Venom proteome of the black mamba (Dendroaspis polylepis)

Lyophilized venom pooled from several black mambas was digested with trypsin and analysed by label-free LC-MS/MS against all snake protein sequences in UniProt. Black mamba venom contains Kunitz-type dendrotoxins, which block voltage-gated potassium channels and enhance acetylcholine release, and three-finger toxins that target nicotinic and muscarinic receptors.

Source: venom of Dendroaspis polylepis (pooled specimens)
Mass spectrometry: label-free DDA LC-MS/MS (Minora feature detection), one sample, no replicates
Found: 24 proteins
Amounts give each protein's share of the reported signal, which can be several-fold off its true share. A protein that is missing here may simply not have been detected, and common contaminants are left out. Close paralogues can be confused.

| id | description | share (ppm) |
| --- | --- | --- |
| P00981 | Kunitz-type serine protease inhibitor homolog dendrotoxin K | 370000 |
| P00979 | Kunitz-type serine protease inhibitor homolog dendrotoxin I | 310000 |
| C0HJD7 | Alpha-elapitoxin-Dpp2d | 49000 |
| P00984 | Kunitz-type serine protease inhibitor dendrotoxin E | 47000 |
| P01416 | Short neurotoxin 1 | 35000 |
| P01397 | Alpha-elapitoxin-Dpp2c | 15000 |
| P00983 | Mambaquaretin-7 | 15000 |
| P01419 | Toxin S5C10 | 11000 |
| P01393 | Alpha-elapitoxin-Djk2a | 10000 |
| P80494 | Muscarinic toxin alpha | 10000 |
| P80495 | Adrenergic toxin rho-elapitoxin-Dp1a | 10000 |
| P25687 | Toxin MIT1 | 9200 |
| P01396 | Alpha-elapitoxin-Dpp2a | 7300 |
| P81031 | Muscarinic toxin 3 | 5600 |
| C0HJB0 | Mambalgin-3 | 5000 |
| A0A4P1LYC9 | Dendroaspis polylepis MT9 | 4800 |
| P81658 | Kunitz-type serine protease inhibitor homolog calcicludine | 4200 |
| P22947 | Calciseptin | 3500 |
| P0DKR6 | Mambalgin-1 | 2900 |
| Q8QGP7 | Natriuretic peptide DNP-2 | 990 |
| P86419 | Rho-elapitoxin-Da1b | 990 |
| P60237 | Muscarinic toxin 2 | 770 |
| A0A1Z0YU59 | Mambaquaretin-1 | 630 |
| P01418 | Short neurotoxin 1 | 5.8 |

The Kunitz-type dendrotoxins K and I together make up most of the signal, far ahead of any three-finger alpha-neurotoxin. Smaller amounts of muscarinic toxins, mambalgins (pain-blocking toxins acting on acid-sensing ion channels) and calciseptin are also present.